drh-15 – ATP-dependent RNA helicase mrh4, mitochondrial in Neurospora crassa [Q7SBR1]

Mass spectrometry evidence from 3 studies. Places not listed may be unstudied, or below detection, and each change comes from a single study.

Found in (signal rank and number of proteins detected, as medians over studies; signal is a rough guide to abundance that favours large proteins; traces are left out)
  cultured cells; #1100 of 3200 (2 studies, 850 to 1300)
  conidia; #1300 of 3600 (1 study)
  mycelium; #1300 of 3600 (1 study)